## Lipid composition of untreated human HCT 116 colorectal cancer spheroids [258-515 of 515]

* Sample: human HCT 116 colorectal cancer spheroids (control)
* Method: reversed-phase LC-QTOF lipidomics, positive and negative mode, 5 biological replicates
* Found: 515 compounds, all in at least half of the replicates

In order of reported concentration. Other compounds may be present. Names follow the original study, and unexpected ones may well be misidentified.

PE 20:2_20:2; PC 20:3_20:3; Cer 18:2;O2/24:1; SM 38:1;O2; FA 32:0; PE 14:0_16:1; TG 18:0_18:1_19:1; PC 18:1_20:3.
TG 16:1_17:1_18:1; PE 16:0_22:6; PE 35:1; PE 18:0_22:6; LPE 20:4; PE O-24:2_20:4; LPE O-18:1; SM 42:2;O2.
PI 36:3; TG 16:1_18:1_22:5; PE P-18:0_20:3; TG 14:0_16:0_17:1; PE 18:0_22:5; PE 18:1_20:5; FA 17:1; PE P-18:0_17:1.
PE O-18:1_17:1; TG 16:0_18:0_22:6; PE P-20:0_20:4; TG 18:1_20:1_26:1; TG 18:1_24:1_18:2; PC 18:0_18:0; PC O-18:0_16:0; PC 18:0_22:5.
PE O-22:1_18:1; TG 18:0_18:1_20:5; PC O-18:1_18:1; PC 38:3; PC O-32:1; TG 26:0_18:1_20:1; TG 16:1_18:1_16:2; LPC 24:0.
PE 17:1_18:1; PI 38:4; TG 16:0_18:1_20:5; PC 15:0_16:0; PC 18:0_20:1; PE P-24:1_18:1; PC 18:0_20:3; Cer 18:0;O2/26:0.
Cer 18:2;O2/16:0; TG 23:0_16:1_18:1; TG 16:0_18:0_19:1; PI 38:2; SHexCer 34:1;O2; PE 16:0_16:0; Hex2Cer 18:1;O2/16:0; TG 14:0_16:0_22:6.
PC 18:0_22:4; PE P-16:0_22:2; PC 40:5; PC O-35:9; PE 34:0; PC O-37:8; PG 18:0_18:1; PC 15:0_22:2.
TG 10:0_14:0_16:0; TG 14:0_16:0_26:0; Cer 18:1;O2/23:0; PG 16:0_16:1; HexCer 18:0;O2/22:0; Cer 18:1;O2/20:0; PE P-17:0_18:1; TG 18:1_18:1_20:5.
HexCer 18:1;O2/24:1; PC O-34:3; PC 32:0; Cer 18:2;O2/22:0; PG 18:1_22:6; TG 24:0_18:1_20:4; TG 14:1_16:1_16:1; PC 35:1.
PI 38:6; Cer 18:1;O2/18:0; HexCer 18:1;O2/22:0;O; TG 16:1_18:1_25:0; TG 16:1_20:1_21:1; Cer 15:1;O2/15:0; Cer 18:1;O2/26:0; TG 16:1_16:1_20:4.
TG 18:1_20:1_22:5; SM 40:2;O2; SM 17:0;O2/16:1; PC 16:0_14:1; PC 20:1_20:1; PE 34:4; PE P-17:0_20:4; TG 16:0_14:1_14:1.
PC 16:1_20:4; Cer 18:1;O2/26:1; Cer 18:1;O2/14:0; PC 15:0_16:1; PC O-34:2; PE O-18:1_18:3; TG 25:0_18:1_18:1; TG 18:1_20:1_22:6.
TG 16:0_24:1_20:4; PI 38:5; TG 18:1_22:1_20:4; TG 17:1_18:1_24:1; TG 16:0_25:0_18:1; PG 18:1_20:3; PI 32:2; TG 17:1_18:1_26:1.
TG 16:0_16:1_25:0; PC 34:1; SM 44:2;O2; PG 16:0_16:0; PC O-16:0_20:4; TG 10:0_12:0_18:1; Cer 18:0;O2/23:0; Cer 18:0;O2/24:1.
SM 21:1;O2/20:0; Hex3Cer 34:1;O2; PG 16:1_16:1; TG 8:0_16:1_18:1; TG 16:1_16:1_18:2; TG 18:0_24:0_20:4; TG 18:1_24:1_20:4; PE O-20:1_22:6.
PI 16:0_16:0; TG 26:0_18:1_20:4; TG 14:0_16:1_17:1; TG 16:0_18:0_21:1; PC O-16:1_22:6; PC 20:2_20:4; TG 18:0_20:0_20:4; Cer 18:1;O2/22:0;O.
PC O-16:2_18:0; PC 34:3; PC O-18:1_20:4; TG 16:0_18:0_20:5; PE O-20:0_18:1; PC 29:0; TG 14:0_15:0_16:1; SM 38:2;O2.
PC 42:2; PC 26:0_16:1; HexCer 42:1;O2; TG 18:1_22:1_26:1; SM 38:4;O2; TG 18:0_18:0_22:6; Cer 18:0;O2/20:0; TG 22:0_18:1_26:1.
TG 18:1_26:1_20:4; PC 16:1_17:1; TG 18:0_20:4_20:4; TG 14:0_18:1_20:4; TG 18:0_22:0_20:4; PC 18:0_20:5; PC O-38:10; PE P-22:0_18:1.
PC O-15:1_18:1; ST 27:1;O; Cer 18:0;O2/14:0; TG 17:2_17:2_17:2; PE O-24:1_18:1; TG 16:1_16:1_22:6; TG 18:1_20:4_20:4; TG 14:0_15:0_18:0.
TG 14:1_18:1_20:4; SHexCer 42:1;O2; Cer 18:1;O2/28:6; TG 12:0_16:0_22:6; TG 14:1_17:1_18:1; PC 32:1; PC O-39:9; PC 44:2.
TG 10:0_18:0_20:4; PC 42:0; Cer 18:1;O2/25:0; TG 16:1_18:1_20:5; TG 18:1_20:4_22:6; PC O-39:10; TG 14:0_15:0_16:0; PC O-14:1_22:5.
PC 15:0_18:0; SM 36:2;O2; PC 31:0; SHexCer 42:2;O2; PC 33:1; TG 18:0_18:0_20:5; PC 40:1; TG 24:0_16:1_22:6.
TG 20:0_26:0_18:1; SM 44:1;O2; PC O-31:1; HexCer 41:1;O3; TG 26:0_16:1_26:1; TG 16:0_17:1_22:5; HexCer 34:0;O2; TG 15:0_16:0_18:0.
SM 40:1;O2; TG 18:1_24:1_22:6; SM 38:0;O2; TG 18:0_20:4_22:6; TG 18:1_18:1_27:1; TG 9:0_16:0_18:1; TG 18:0_25:0_18:1; TG 18:1_24:1_26:1.
TG 16:1_24:1_22:6; TG 10:0_17:1_18:1; SHexCer 34:2;O2; PC 37:3; PC 40:0; PC O-33:9; TG 15:0_18:0_20:5; PC 31:1.
PC O-40:10; TG 24:0_18:1_22:6; TG 16:0_24:0_22:6; TG 16:0_20:4_22:6; PC 38:7; PC 37:1; PC O-18:0_20:4; SM 41:0;O2.
PC 34:0; PC O-33:1; TG 18:0_20:0_22:6; TG 18:0_20:1_25:1; PC 44:0; PC 38:0; PC O-18:0_18:2; TG 16:0_26:0_22:6.
PC O-20:0_18:1; PC O-40:8; PC O-31:0; PC O-36:3; SHexCer 34:1;O3; PC O-35:2; PC O-36:10; PC O-21:1_21:1.
PC 35:0; PC O-14:0_16:1; PC O-40:2; SHexCer 42:3;O2; PC O-9:0_27:0; PC 28:1; SHexCer 32:1;O2; TG 15:0_18:1_22:6.
PC O-38:5; TG 26:0_18:1_22:6; PC O-29:0; PC O-37:7; SHexCer 35:0;O2; PC 35:3; PC O-39:8; PC O-22:0_16:0.
PC O-38:6; PC O-40:6.